# Proteins of the cytoplasmic fraction of Mycoplasma gallisepticum S6 under normal culture conditions (1 to 303 of 607)

Mycoplasma gallisepticum is a wall-less bacterial poultry pathogen with a minimal genome and a metabolism built largely around glycolysis. Cells grown under standard conditions were lysed and fractionated, and proteins of the soluble cytoplasmic fraction were measured by label-free mass spectrometry.

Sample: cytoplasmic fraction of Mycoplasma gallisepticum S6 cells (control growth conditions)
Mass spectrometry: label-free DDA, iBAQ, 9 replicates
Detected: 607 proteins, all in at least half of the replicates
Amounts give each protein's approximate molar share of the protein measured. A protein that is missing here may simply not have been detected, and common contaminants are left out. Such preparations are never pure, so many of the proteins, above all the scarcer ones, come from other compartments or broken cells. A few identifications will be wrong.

Peroxyredoxin osmC-like protein (osmC_2) [A0A0F6CL19]: 3.4%; Elongation factor Tu (tuf) [A0A0F6CKA9]: 2.9%; VlhA.1.01 variable lipoprotein family protein (GCW_01940) [A0A0F6CKK6]: 2.3%; 10 kDa chaperonin (groES) [A0A0F6CKX0]: 1.6%; Pyruvate dehydrogenase E1 subunit beta (acoB) [A0A0F6CKX6]: 1.6%; 30S ribosomal protein S20 (rpsT) [A0A0F6CK21]: 1.5%; Thioredoxin (trxA_2) [A0A0F6CLB6]: 1.5%; Lactate dehydrogenase (ldh) [A0A0F6CJX6]: 1.5%; Organic hydroperoxide resistance protein (osmC) [A0A0F6CKF7]: 1.4%; Triosephosphate isomerase (tpiA) [A0A0F6CL68]: 1.4%; Ribonucleoside-diphosphate reductase (nrdF) [A0A0F6CJV0]: 1.4%; Dihydrolipoamide acetyltransferase component of pyruvate dehydrogenase complex (aceF) [A0A0F6CKX5]: 1.4%; Chaperone protein DnaK (dnaK) [A0A0F6CL29]: 1.4%; 30S ribosomal protein S10 (rpsJ) [A0A0F6CJV3]: 1.2%; 30S ribosomal protein S21 (rpsU) [A0A0F6CKI3]: 1.2%; 30S ribosomal protein S7 (rpsG) [A0A0F6CL24]: 1.1%; Phosphocarrier protein HPr (fruB) [A0A0F6CJT4]: 1.1%; 50S ribosomal protein L11 (rplK) [A0A0F6CLE5]: 1%; FMN dependent NADH:quinone oxidoreductase (azoR) [A0A0F6CL15]: 0.95%; Phospholipid-binding protein (GCW_02495) [A0A0F6CKT2]: 0.9%; 50S ribosomal protein L20 (rplT) [A0A0F6CKM0]: 0.9%; 30S ribosomal protein S6 (rpsF) [A0A0F6CL99]: 0.86%; Fructose-bisphosphate aldolase (fba) [A0A0F6CLE2]: 0.86%.
50S ribosomal protein L34 (rpmH) [A0A0F6CJR6]: 0.81%; Peptide methionine sulfoxide reductase MsrA (msrA) [A0A0F6CLH6]: 0.79%; 50S ribosomal protein L5 (rplE) [A0A0F6CJW6]: 0.77%; Glyceraldehyde-3-phosphate dehydrogenase (gapd) [A0A0F6CKH9]: 0.73%; 6-phosphofructokinase (pfkA) [A0A0F6CKX2]: 0.71%; Uridine phosphorylase (deoD) [A0A0F6CL73]: 0.71%; Ribosome-recycling factor (frr) [A0A0F6CJZ1]: 0.7%; Lipoprotein (GCW_02930) [A0A0F6CL06]: 0.69%; Multidrug ABC transporter permease (GCW_01630) [A0A0F6CKF6]: 0.69%; 50S ribosomal protein L7/L12 (rplL) [A0A0F6CK41]: 0.68%; 30S ribosomal protein S13 (rpsM) [A0A0F6CLB3]: 0.66%; 30S ribosomal protein S12 (rpsL) [A0A0F6CL25]: 0.64%; 50S ribosomal protein L6 (rplF) [A0A0F6CJW9]: 0.64%; 50S ribosomal protein L15 (rplO) [A0A0F6CJX2]: 0.63%; Flavodoxin (GCW_01535) [A0A0F6CKD8]: 0.63%; 50S ribosomal protein L1 (rplA) [A0A0F6CLE6]: 0.62%; Hypoxanthine phosphoribosyltransferase (hpt) [A0A0F6CJT0]: 0.61%; Elongation factor Ts (tsf) [A0A0F6CJY9]: 0.61%; Acetate kinase (ackA) [A0A0F6CKX9]: 0.6%; Pyruvate dehydrogenase E1 component subunit alpha (acoA) [A0A0F6CKX7]: 0.6%; Phosphoenolpyruvate-protein phosphotransferase (ptsA) [A0A0F6CJY1]: 0.6%; Elongation factor G (fusA) [A0A0F6CL23]: 0.59%; 30S ribosomal protein S11 (rpsK) [A0A0F6CLB2]: 0.57%.
50S ribosomal protein L19 (rplS) [A0A0F6CLA7]: 0.56%; Histone-like DNA-binding superfamily protein (hup_2) [A0A0F6CKR5]: 0.56%; 2,3-bisphosphoglycerate-independent phosphoglycerate mutase (gpmI) [A0A0F6CL67]: 0.55%; 50S ribosomal protein L2 (rplB) [A0A0F6CJV7]: 0.53%; Phosphoglycerate kinase (pgk) [A0A0F6CKI0]: 0.52%; Dehydratase (GCW_01775) [A0A0F6CKH8]: 0.5%; Adenine phosphoribosyltransferase (apt) [A0A0F6CK78]: 0.5%; 50S ribosomal protein L29 (rpmC) [A0A0F6CJW2]: 0.49%; 50S ribosomal protein L28 (rpmB) [A0A0F6CL20]: 0.47%; 30S ribosomal protein S5 (rpsE) [A0A0F6CJX1]: 0.46%; 50S ribosomal protein L14 (rplN) [A0A0F6CJW4]: 0.46%; NADH oxidase (GCW_02755) [A0A0F6CKX8]: 0.46%; 50S ribosomal protein L9 (rplI) [A0A0F6CL96]: 0.45%; Thioredoxin reductase (trxB_2) [A0A0F6CKV6]: 0.45%; Ribonucleoside-diphosphate reductase (nrdA) [A0A0F6CJU8]: 0.44%; Lipoprotein (GCW_03045) [A0A0F6CL27]: 0.43%; 2,5-diketo-D-gluconic acid reductase (GCW_02500) [A0A0F6CKT3]: 0.43%; Lipoprotein (GCW_00170) [A0A0F6CJT7]: 0.42%; PTS sugar transporter (ptsG_1) [A0A0F6CK29]: 0.42%; 50S ribosomal protein L4 (rplD) [A0A0F6CJV5]: 0.42%; NAD kinase (ppnK) [A0A0F6CLQ1]: 0.41%; Trigger factor (tig) [A0A0F6CKM9]: 0.41%; Adenylate kinase (adk) [A0A0F6CJX4]: 0.41%.
Peptide ABC transporter substrate-bindingprotein (oppA) [A0A0F6CL12]: 0.4%; 50S ribosomal protein L16 (rplP) [A0A0F6CJW1]: 0.4%; ABC transporter permease (dppB) [A0A0F6CL11]: 0.4%; Nucleoid-associated protein GCW_03390 (ybaB) [A0A0F6CL84]: 0.39%; 50S ribosomal protein L31 (rpmE) [A0A0F6CK31]: 0.38%; Multidrug ABC transporter ATP-binding protein (GCW_01625) [A0A0F6CKF5]: 0.37%; PD-(D/E)XK endonuclease-like domain-containing protein (GCW_01870) [A0A0F6CKJ5]: 0.37%; 30S ribosomal protein S3 (rpsC) [A0A0F6CJW0]: 0.36%; Glutamine amidotransferase (GCW_00905) [A0A0F6CK54]: 0.36%; 30S ribosomal protein S2 (rpsB) [A0A0F6CL14]: 0.36%; 30S ribosomal protein S4 (rpsD) [A0A0F6CL26]: 0.36%; DNA polymerase III subunit beta (dnaN) [A0A0F6CLJ8]: 0.35%; DUF1951 domain-containing protein (GCW_00815) [A0A0F6CK38]: 0.34%; Uncharacterized protein (GCW_02510) [A0A0F6CKT5]: 0.34%; 50S ribosomal protein L21 (rplU) [A0A0F6CKM4]: 0.34%; 30S ribosomal protein S19 (rpsS) [A0A0F6CJV8]: 0.34%; 30S ribosomal protein S15 (rpsO) [A0A0F6CJY3]: 0.33%; 60 kDa chaperonin (groEL) [A0A0F6CKW9]: 0.33%; Glyceraldehyde-3-phosphate dehydrogenase (putA) [A0A0F6CK30]: 0.33%; 50S ribosomal protein L22 (rplV) [A0A0F6CJV9]: 0.32%; Dihydrolipoyl dehydrogenase (lpd) [A0A0F6CKX4]: 0.31%; Ribose 5-phosphate isomerase (rpiB) [A0A0F6CK35]: 0.31%; PDxFFG protein (GCW_02965) [A0A0F6CL13]: 0.31%.
Bmp domain-containing protein (GCW_03380) [A0A0F6CL82]: 0.3%; VlhA.3.03 variable lipoprotein family protein (GCW_01145) [A0A0F6CK84]: 0.3%; 50S ribosomal protein L32 (rpmF) [A0A0F6CK42]: 0.3%; 30S ribosomal protein S8 (rpsH) [A0A0F6CJW8]: 0.3%; VlhA.2.01 variable lipoprotein family protein (vlhA.2.01) [A0A0F6CKV0]: 0.3%; Glutamate--tRNA ligase (gltX) [A0A0F6CLI6]: 0.29%; Thioredoxin (trxA_1) [A0A0F6CJY6]: 0.29%; Peptide ABC transporter permease (dppC) [A0A0F6CL10]: 0.29%; Aspartate--ammonia ligase (asnA) [A0A0F6CLA0]: 0.29%; DUF2470 domain-containing protein (GCW_00420) [A0A0F6CJY0]: 0.29%; Peptide deformylase (def) [A0A0F6CLC4]: 0.29%; 50S ribosomal protein L10 (rplJ) [A0A0F6CK40]: 0.29%; 50S ribosomal protein L18 (rplR) [A0A0F6CJX0]: 0.29%; Mg296 domain-containing protein (GCW_03485) [A0A0F6CLA2]: 0.28%; Elongation factor P (efp) [A0A0F6CL01]: 0.27%; Lipoprotein (GCW_00875) [A0A0F6CK49]: 0.27%; Uncharacterized protein (GCW_01355) [A0A0F6CKB3]: 0.27%; Lysine--tRNA ligase (lysS) [A0A0F6CJX8]: 0.26%; Uncharacterized protein, DegV family (degV) [A0A0F6CLW5]: 0.26%; 50S ribosomal protein L3 (rplC) [A0A0F6CJV4]: 0.26%; Glycerol-3-phosphate dehydrogenase (gpsA) [A0A0F6CKF3]: 0.26%; Threonine--tRNA ligase (thrS) [A0A0F6CK64]: 0.26%; HPr kinase/phosphorylase (hprK) [A0A0F6CLI9]: 0.25%.
Potassium transporter (trkA) [A0A0F6CKS9]: 0.25%; Putative membrane protein LemA (GCW_02295) [A0A0F6CKQ9]: 0.24%; Ferredoxin--NADP reductase (trxB_1) [A0A0F6CKJ7]: 0.24%; HAD family hydrolase (GCW_03490) [A0A0F6CLA3]: 0.24%; Regulatory protein (spxA) [A0A0F6CL35]: 0.24%; Trigger-factor-like protein, SurA N-terminal domain (GCW_01010) [A0A0F6CK62]: 0.24%; Phosphate acetyltransferase (eutD) [A0A0F6CLA4]: 0.24%; Guanylate kinase (gmk) [A0A0F6CLC3]: 0.24%; RNAP delta factor (rpoE) [A0A0F6CLE1]: 0.23%; ATP synthase subunit alpha (atpA) [A0A0F6CKH3]: 0.23%; ATP-binding cassette domain of the transporters involved in export of lipoprotein and macrolide, and cell division protein (salX) [A0A0F6CLX0]: 0.23%; Glucose-6-phosphate isomerase (pgi) [A0A0F6CLB9]: 0.22%; Spermidine/putrescine ABC transporterATP-binding protein (potA) [A0A0F6CKW3]: 0.22%; 50S ribosomal protein L13 (rplM) [A0A0F6CKG3]: 0.22%; Deoxyribose-phosphate aldolase (deoC_2) [A0A0F6CL72]: 0.22%; 50S ribosomal protein L33 (rpmG) [A0A0F6CKU2]: 0.22%; Prominin-like protein, eukaryotic transmembrane protein, stem-cell marker (GCW_02985) [A0A0F6CL16]: 0.22%; Tyrosine--tRNA ligase (tyrS) [A0A0F6CKF9]: 0.21%; Acyl carrier protein (acpP) [A0A0F6CKA8]: 0.21%; Mgp-operon protein 1 (GCW_00200) [A0A0F6CJU2]: 0.21%; Lipoprotein_10 domain-containing protein (GCW_00640) [A0A0F6CK12]: 0.21%; Lipoate--protein ligase (lplA) [A0A0F6CKX3]: 0.21%; Nicotinate phosphoribosyltransferase (GCW_03475) [A0A0F6CLA1]: 0.21%.
DNA gyrase subunit B (gyrB) [A0A0F6CLJ6]: 0.21%; ATP-dependent zinc metalloprotease FtsH (ftsH) [A0A0F6CJT1]: 0.2%; Protein NrdI (nrdI) [A0A0F6CJU9]: 0.2%; Transcription termination/antitermination protein NusA (nusA) [A0A0F6CK08]: 0.2%; F0F1 ATP synthase subunit beta (atpD_2) [A0A0F6CLD8]: 0.2%; Spermidine/putrescine ABC transportersubstrate-binding protein (potD) [A0A0F6CKW0]: 0.2%; Translation initiation factor IF-2 (infB) [A0A0F6CK10]: 0.19%; 50S ribosomal protein L27 (rpmA) [A0A0F6CKM6]: 0.19%; Leucine--tRNA ligase (leuS) [A0A0F6CKT0]: 0.19%; 50S ribosomal protein L24 (rplX) [A0A0F6CJW5]: 0.19%; Mycoplasma hemagglutinin VlhA (vlhA) [A0A0F6CLZ6]: 0.18%; Thymidine kinase (tdk) [A0A0F6CLE4]: 0.18%; Signal recognition particle protein (ffh) [A0A0F6CKF8]: 0.18%; VlhA.3.03 variable lipoprotein family protein (GCW_03350) [A0A0F6CL79]: 0.18%; Aromatic cluster surface protein (GCW_90556) [A0A0F6CLT8]: 0.18%; Uracil phosphoribosyltransferase (upp) [A0A0F6CKG6]: 0.18%; PP2C-like serine/threonine protein phosphatase (ptc1) [A0A0F6CLC2]: 0.18%; ATP synthase subunit beta (atpD_1) [A0A0F6CKH5]: 0.18%; Lipoprotein (GCW_02285) [A0A0F6CLN7]: 0.17%; Aspartate--tRNA ligase (aspS) [A0A0F6CK74]: 0.17%; Thymidylate synthase (thyA) [A0A0F6CJV1]: 0.16%; Transcription elongation factor GreA (greA) [A0A0F6CK81]: 0.16%; CTP synthase (glutamine hydrolyzing) (pyrG) [A0A0F6CK76]: 0.16%.
Peptide methionine sulfoxide reductase MsrB (msrB) [A0A0F6CKW8]: 0.16%; Histidine triad nucleotide-binding protein (GCW_02870) [A0A0F6CKZ7]: 0.16%; Ribosome-binding ATPase YchF (ychF) [A0A0F6CLE3]: 0.15%; VlhA.3.07 (vlhA.3.07) [A0A0F6CLV9]: 0.14%; Methionine--tRNA ligase (metG_2) [A0A0F6CK50]: 0.14%; Ferritin (GCW_00085) [A0A0F6CJS5]: 0.14%; Serine hydroxymethyltransferase (glyA) [A0A0F6CKG0]: 0.14%; Lipoprotein (GCW_00850) [A0A0F6CK45]: 0.14%; DivIVA domain-containing protein (GCW_02275) [A0A0F6CKQ7]: 0.14%; Holo-[acyl-carrier-protein] synthase (acpS) [A0A0F6CKQ6]: 0.14%; 30S ribosomal protein S16 (rpsP) [A0A0F6CLA9]: 0.14%; Cysteine--tRNA ligase (cysS) [A0A0F6CLF7]: 0.13%; Lipoprotein_X domain-containing protein (GCW_91421) [A0A0F6CLW6]: 0.13%; Variably expressed lipoprotein and hemagglutinin(VlhA) family protein (GCW_03335) [A0A0F6CL77]: 0.13%; Bifunctional protein FolD (folD) [A0A0F6CLI7]: 0.13%; Arginine deiminase (arcA_1) [A0A0F6CKJ6]: 0.13%; Signal recognition particle receptor FtsY (ftsY) [A0A0F6CK60]: 0.13%; p32 adhesin (mgc2) [A0A0F6CK68]: 0.13%; Protein translocase subunit SecA (secA) [A0A0F6CJT6]: 0.13%; Nuclease (GCW_00175) [A0A0F6CJT8]: 0.12%; Uncharacterized protein (GCW_03940) [A0A0F6CLH8]: 0.12%; CRISPR-associated endonuclease Cas9 (csn1) [A0A0F6CLF2]: 0.12%; ABC transporter ATP-binding protein (sufC) [A0A0F6CKE7]: 0.12%.
tRNA N6-adenosine threonylcarbamoyltransferase (ygjD) [A0A0F6CKV9]: 0.12%; Chromosome partition protein Smc (smc) [A0A0F6CLV7]: 0.12%; Translation initiation factor IF-3 (infC) [A0A0F6CKL8]: 0.12%; 30S ribosomal protein S9 (rpsI) [A0A0F6CKG4]: 0.12%; Lipoprotein (GCW_00980) [A0A0F6CK58]: 0.12%; Glutamine amidotransferase (GCW_01230) [A0A0F6CK95]: 0.12%; Amino acid permease (potE) [A0A0F6CK82]: 0.12%; Cytidylate kinase (cmk) [A0A0F6CK52]: 0.12%; Aspartyl/glutamyl-tRNA(Asn/Gln) amidotransferase subunit B (gatB) [A0A0F6CL90]: 0.12%; Uncharacterized protein (GCW_01540) [A0A0F6CKD9]: 0.12%; VlhA.1.01 variable lipoprotein family protein (GCW_01155) [A0A0F6CK86]: 0.11%; DUF2714 domain-containing protein (GCW_03655) [A0A0F6CLD3]: 0.11%; Pyruvate kinase (pykF) [A0A0F6CKX1]: 0.11%; Uncharacterized protein (GCW_00840) [A0A0F6CK43]: 0.11%; Uncharacterized protein (GCW_01810) [A0A0F6CKI4]: 0.11%; Valine--tRNA ligase (valS) [A0A0F6CL55]: 0.11%; dUTPase (GCW_02035) [A0A0F6CKM1]: 0.1%; Lipoprotein (GCW_03440) [A0A0F6CL94]: 0.1%; ClpB chaperone (clpB) [A0A0F6CKY4]: 0.1%; Lon protease (lon) [A0A0F6CKN0]: 0.1%; Methionine aminopeptidase (map) [A0A0F6CJX5]: 0.1%; Phosphate ABC transporter (phoU) [A0A0F6CJU7]: 0.1%; tRNA modification GTPase MnmE (trmE) [A0A0F6CLJ1]: 0.1%.
Protein GrpE (grpE) [A0A0F6CKK2]: 0.099%; tRNA-binding protein (GCW_01325) [A0A0F6CKB0]: 0.098%; Enolase (eno) [A0A0F6CKZ5]: 0.097%; DNA primase (dnaG) [A0A0F6CKP4]: 0.096%; Uncharacterized protein (GCW_01405) [A0A0F6CKC3]: 0.096%; Chaperone protein DnaJ (dnaJ_2) [A0A0F6CK44]: 0.095%; Aldehyde dehydrogenase (GCW_04000) [A0A0F6CLI4]: 0.095%; Tryptophan--tRNA ligase (trpS) [A0A0F6CL36]: 0.094%; VlhA.1.01 variable lipoprotein family protein (GCW_01195) [A0A0F6CK90]: 0.093%; Lipoprotein (GCW_03170) [A0A0F6CL47]: 0.092%; Deoxyguanosine kinase (GCW_02775) [A0A0F6CKY2]: 0.092%; VlhA.5.02 variable lipoprotein family protein (GCW_01920) [A0A0F6CKK4]: 0.09%; Transcription termination/antitermination protein NusG (nusG) [A0A0F6CLC9]: 0.088%; Uncharacterized protein (GCW_01455) [A0A0F6CLL8]: 0.087%; Probable GTP-binding protein EngB (ysxC) [A0A0F6CL56]: 0.087%; Thymidylate kinase (tmk) [A0A0F6CLJ3]: 0.087%; tRNA (guanine-N(1)-)-methyltransferase (trmD) [A0A0F6CLA8]: 0.087%; Dihydrofolate reductase (folA) [A0A0F6CLS9]: 0.085%; Protease (GCW_01215) [A0A0F6CK92]: 0.083%; Arginine--tRNA ligase (argS) [A0A0F6CJS0]: 0.083%; Isoleucine--tRNA ligase (ileS) [A0A0F6CKI7]: 0.082%; Esterase (GCW_01235) [A0A0F6CK96]: 0.08%; Cobalt ABC transporter ATP-binding protein (cbiO) [A0A0F6CL65]: 0.08%.
Translation initiation factor IF-1 (infA) [A0A0F6CLB5]: 0.08%; DNA-directed RNA polymerase subunit beta (rpoC) [A0A0F6CK98]: 0.08%; Serine--tRNA ligase (serS) [A0A0F6CLJ4]: 0.079%; Ribonuclease P protein component (rnpA) [A0A0F6CJR7]: 0.079%; Uridine kinase (udk) [A0A0F6CKU4]: 0.079%; Uncharacterized protein (GCW_00430) [A0A0F6CLK6]: 0.078%; Alanine--tRNA ligase (alaS) [A0A0F6CK17]: 0.078%; Beta-galactosidase (GCW_00715) [A0A0F6CK25]: 0.078%; Histidine--tRNA ligase (hisS) [A0A0F6CK73]: 0.078%; DNA-directed RNA polymerase subunit alpha (rpoA) [A0A0F6CLB1]: 0.074%; Ribonuclease R (rnr) [A0A0F6CKV3]: 0.074%; DUF31 putative peptidase (GCW_03690) [A0A0F6CLE0]: 0.073%; Ribosome-binding factor A (rbfA) [A0A0F6CK11]: 0.073%; Thymidine phosphorylase (deoA) [A0A0F6CL71]: 0.073%; Uncharacterized protein (GCW_03205) [A0A0F6CL52]: 0.07%; Transketolase (tktA_2) [A0A0F6CL58]: 0.068%; Calcineurin-like phosphoesterase (GCW_02135) [A0A0F6CKN3]: 0.068%; Phenylalanine--tRNA ligase beta subunit (pheT) [A0A0F6CLY5]: 0.068%; Glycosyl transferase (GCW_02155) [A0A0F6CKN6]: 0.068%; Peptide chain release factor 1 (prfA) [A0A0F6CK32]: 0.067%; tRNA (guanine-N(7)-)-methyltransferase (trmB) [A0A0F6CKI5]: 0.067%; Peptidase M17 (pepA) [A0A0F6CKU8]: 0.067%; TatD like protein (tatD) [A0A0F6CM45]: 0.065%.
Inorganic pyrophosphatase (ppa) [A0A0F6CKE5]: 0.064%; Phosphate ABC transporter substrate-bindingprotein (pstS) [A0A0F6CJU4]: 0.063%; Cytadherence protein A (crmA) [A0A0F6CK70]: 0.063%; UvrABC system protein B (uvrB) [A0A0F6CJU3]: 0.063%; Proline--tRNA ligase (proS) [A0A0F6CKA4]: 0.063%; Multidrug ABC transporter ATP-binding protein (GCW_00550) [A0A0F6CJZ9]: 0.062%; Phenylalanine--tRNA ligase alpha subunit (pheS) [A0A0F6CLY4]: 0.062%; Putative peptidase (DUF31) (GCW_00080) [A0A0F6CJS4]: 0.062%; 50S ribosomal protein L33 (rpl33) [A0A0F6CLD1]: 0.062%; Single-stranded DNA-binding protein (ssb) [A0A0F6CL98]: 0.061%; Haloacid dehalogenase (GCW_03120) [A0A0F6CL37]: 0.061%; Methionyl-tRNA formyltransferase (fmt) [A0A0F6CK23]: 0.06%; Putative inner membrane peptidase (GCW_00700) [A0A0F6CK22]: 0.06%; Uracil-DNA glycosylase (ung) [A0A0F6CL93]: 0.059%; Dephospho-CoA kinase (coaE) [A0A0F6CKB7]: 0.059%; Transmembrane protein (GCW_03840) [A0A0F6CLG4]: 0.058%; Putative ribosomal protein (GCW_03230) [A0A0F6CL57]: 0.058%; DNA helicase (dnaB) [A0A0F6CL95]: 0.058%; sn-glycerol-3-phosphate ABC transporterATP-binding protein (ugpC) [A0A0F6CJT9]: 0.057%; Cation transport ATPase (mgtA) [A0A0F6CKC0]: 0.057%; Phosphate ABC transporter ATP-binding protein (pstB) [A0A0F6CJU6]: 0.057%; VlhA.1.01 variable lipoprotein family protein (GCW_03360) [A0A0F6CL80]: 0.056%; Histone-like DNA-binding superfamily protein (hup_1) [A0A0F6CK37]: 0.056%.
Probable transcriptional regulatory protein GCW_00725 (GCW_00725) [A0A0F6CK27]: 0.056%; Uncharacterized protein (GCW_02585) [A0A0F6CKU7]: 0.056%; Putative tRNA (cytidine(34)-2-O)-methyltransferase (cspR) [A0A0F6CKI6]: 0.055%; Flavodoxin (fldA) [A0A0F6CKI8]: 0.055%; YqaJ-like viral recombinase domain protein (GCW_02830) [A0A0F6CKZ2]: 0.055%; Molecular chaperone DnaJ (dnaJ_6) [A0A0F6CKK1]: 0.055%; DUF3713 domain-containing protein (GCW_03165) [A0A0F6CL46]: 0.055%; ABC transporter permease (cbiQ) [A0A0F6CL64]: 0.054%; Putative peptidase (DUF31) (GCW_03900) [A0A0F6CLH1]: 0.054%; Aspartyl/glutamyl-tRNA amidotransferase subunitA (gatA) [A0A0F6CL91]: 0.052%; VlhA.1.02 variable lipoprotein family protein (GCW_02405) [A0A0F6CKS2]: 0.052%; Ribulose-phosphate 3-epimerase (rpe) [A0A0F6CLB8]: 0.052%; Haloacid dehalogenase (GCW_03125) [A0A0F6CL38]: 0.051%; GntR family HTH transcriptional regulator (GCW_02645) [A0A0F6CKV7]: 0.05%; tRNA uridine 5-carboxymethylaminomethyl modification enzyme MnmG (gidA) [A0A0F6CLC6]: 0.05%; Uncharacterized protein (GCW_03665) [A0A0F6CLD5]: 0.049%; Glycine--tRNA ligase (glyS) [A0A0F6CKP5]: 0.049%; Putative pre-16S rRNA nuclease (GCW_00675) [A0A0F6CK18]: 0.047%; 2-C-methyl-D-erythritol 2,4-cyclodiphosphate synthase (ispF) [A0A0F6CLS8]: 0.047%; tRNA(Ile)-lysidine synthase (tilS) [A0A0F6CLE8]: 0.047%; Peptide ABC transporter ATP-binding protein (dppF) [A0A0F6CL02]: 0.046%; Nitrogen fixation protein NifU (GCW_01600) [A0A0F6CKF0]: 0.046%; Diphosphocytidyl-2C-methyl-D-erythritol2-phosphate synthase (ispE) [A0A0F6CLK0]: 0.046%.
Uridylate kinase (pyrH) [A0A0F6CJZ0]: 0.045%; ATP synthase subunit delta (atpH) [A0A0F6CKH2]: 0.045%; Uncharacterized protein (GCW_03775) [A0A0F6CLF5]: 0.045%; ATP synthase subunit b (atpF) [A0A0F6CKH1]: 0.044%.

The most abundant proteins include an OsmC-like peroxiredoxin, elongation factor Tu, GroES, thioredoxin, lactate dehydrogenase, glycolytic enzymes and many ribosomal proteins, which fits a fermentative cell that relies on glycolysis for energy. The fraction is not pure: a VlhA surface lipoprotein and a multidrug ABC transporter permease also rank high, so membrane material carried over.